**Saccharomyces cerevisiae RPS7B – Small ribosomal subunit protein eS7B [P48164]**

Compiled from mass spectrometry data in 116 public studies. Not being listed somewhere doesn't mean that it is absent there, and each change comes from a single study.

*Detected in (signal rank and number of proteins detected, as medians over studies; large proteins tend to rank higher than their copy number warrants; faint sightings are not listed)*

cultured cells [no. 180 of 2800 (96 studies, middle half 120 to 280)]
colonies [no. 280 of 2500 (1 study)]
meiotic cells [no. 310 of 2600 (1 study)]
yeast bread (Triticum aestivum with Saccharomyces cerevisiae) [no. 470 of 1400 (1 study)]

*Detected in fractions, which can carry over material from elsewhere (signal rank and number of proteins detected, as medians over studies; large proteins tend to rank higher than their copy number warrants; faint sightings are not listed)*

cultured cells, size-exclusion fraction 6 (high molecular weight) [no. 38 of 580 (1 study)]
cultured cells, size-exclusion fraction 5 (high molecular weight) [no. 40 of 610 (1 study)]
cultured cells, polysome fraction F3 [no. 48 of 840 (1 study)]
cultured cells, 78,000 g pellet [no. 90 of 2800 (1 study)]
cultured cells, polysome fraction F2 (disomes) [no. 54 of 920 (1 study)]
cultured cells, 24,000 g pellet [no. 110 of 3400 (1 study)]
cultured cells, polysome fraction F4 [no. 53 of 810 (1 study)]
cultured cells, nucleus [no. 110 of 3400 (2 studies, 94 to 130)]
cultured cells, heavy polysome fraction F5 [no. 51 of 680 (1 study)]
cultured cells, monosome fraction F1 [no. 65 of 1000 (1 study)]
cultured cells, ribosomes [no. 91 of 1900 (1 study)]
cultured cells, 12,000 g pellet [no. 130 of 3600 (1 study)]
cultured cells, cytosol [no. 140 of 2600 (1 study)]
cultured cells, 1,000 g pellet [no. 180 of 3900 (1 study)]
cultured cells, insoluble fraction [no. 180 of 3000 (2 studies, 120 to 240)]
cultured cells, 6,000 g pellet [no. 220 of 4000 (1 study)]
cultured cells, 3,000 g pellet [no. 240 of 3900 (1 study)]
cultured cells, chromatin [no. 280 of 4300 (2 studies, 220 to 340)]
cultured cells, soluble fraction [no. 210 of 2200 (4 studies, 120 to 380)]
cultured cells, mitochondria [no. 320 of 3000 (3 studies, 250 to 630)]
cultured cells, pellet fraction (high molecular weight complexes) [no. 200 of 830 (1 study)]
cultured cells, vacuoles [no. 310 of 1200 (3 studies, 280 to 540)]
cultured cells, crude membranes [no. 640 of 3500 (1 study)]
cultured cells, vacuolar membrane [no. 660 of 2600 (1 study)]

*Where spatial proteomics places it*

ribosome [yeast cells]

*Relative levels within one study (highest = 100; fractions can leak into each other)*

fractions of cultured cells: crude membranes 100, whole 67, ER membranes, Rtn1 immunoisolation 27, carbonate-washed membranes 24
fractions of cultured cells: 100 kDa filter retentate 100, 50 kDa filter retentate 6, 30 kDa filter retentate 4
fractions of cultured cells: 78,000 g pellet 100, 24,000 g pellet 39, cytosol 35, 1,000 g pellet 22, down to 6,000 g pellet 14

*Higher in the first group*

sucrose gradient fractions of formaldehyde-crosslinked cytoplasmic extracts from Saccharomyces cerevisiae BY4741 cells; 0.45 mM H2O2 (15 min) vs untreated, monosome fraction: 4.7x (n=4)
sucrose gradient fractions of formaldehyde-crosslinked cytoplasmic extracts from Saccharomyces cerevisiae BY4741 cells; 10 mM 3-AT (15 min) vs untreated, monosome fraction: 5.9x (n=4)
Saccharomyces cerevisiae cells; 2 h recovery vs YPE growth, wild type: 1.7x (n=3)

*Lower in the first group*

wild-type Saccharomyces cerevisiae cells grown in SCD medium; tunicamycin (4 h) vs untreated: 2.3x (n=4)
wild-type Saccharomyces cerevisiae cells grown in SCD medium; tunicamycin (4 h) vs untreated, in rpn4 deletion cells: 1.6x (n=4)
soluble fraction of Saccharomyces cerevisiae cultures; 37 °C for 30 min then recovery at 25 °C vs 25 °C: 2.4x (n=3)
soluble fraction of Saccharomyces cerevisiae cultures; 42 °C for 30 min then recovery at 25 °C vs 25 °C: 3.5x (n=3)
Saccharomyces cerevisiae BY4741 yeast cells; spe1 deletion vs wild type, both under 6 h nitrogen starvation: 1.5x (n=4)
Saccharomyces cerevisiae BY4741 cells grown in YPD; 41°C for 4 h vs 25°C, in wild-type: 1.6x (n=3)
whole-cell homogenate of Saccharomyces cerevisiae (strain SSY122) cells grown in SCD medium; 8 mM DTT (2 h) vs untreated: 2x (n=3)
whole-cell homogenate of Saccharomyces cerevisiae (strain SSY122) cells grown in SCD medium; 2 ug/ml tunicamycin (3 h) vs untreated: 1.8x (n=3)
Saccharomyces cerevisiae cells; ethanol vs glucose as carbon source, wild type: 1.6x (n=4)

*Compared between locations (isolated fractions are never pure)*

high-speed sedimentation fractions of cross-linked lysate of Saccharomyces cerevisiae cells expressing Myc-tagged Tpk3; pellet vs supernatant fraction, unstressed: 2.1x lower (n=3)
Saccharomyces cerevisiae cells expressing Elo3 bait grown in SCD complete medium; Elo3-isolated ER membranes vs whole cell lysate: 7.7x lower (n=3)
Saccharomyces cerevisiae cells expressing Rtn1 bait grown in SCD complete medium; Rtn1-isolated ER membranes vs whole cell lysate: 5.7x lower (n=3)

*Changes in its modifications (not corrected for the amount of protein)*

T117 phosphorylation (P48164): Saccharomyces cerevisiae BY4741 cells; starvation vs exponential growth: 4.3x lower (n=2)
T119 phosphorylation (P48164): Saccharomyces cerevisiae BY4741 cells; starvation vs exponential growth: 2.5x lower (n=2)